**Proteasome adapter and scaffold protein ECM29 (KIAA0368), Sus scrofa [ENSSSCP00000005855]**

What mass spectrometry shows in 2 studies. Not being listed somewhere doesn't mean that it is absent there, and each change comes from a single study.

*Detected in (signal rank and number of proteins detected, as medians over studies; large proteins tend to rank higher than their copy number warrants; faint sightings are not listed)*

granulosa cells | no. 700 of 4300 (1 study)
left atrium | no. 1500 of 5200 (1 study)
left ventricle | no. 1500 of 5000 (1 study)
right ventricle | no. 1600 of 5000 (1 study)
right atrium | no. 1600 of 5200 (1 study)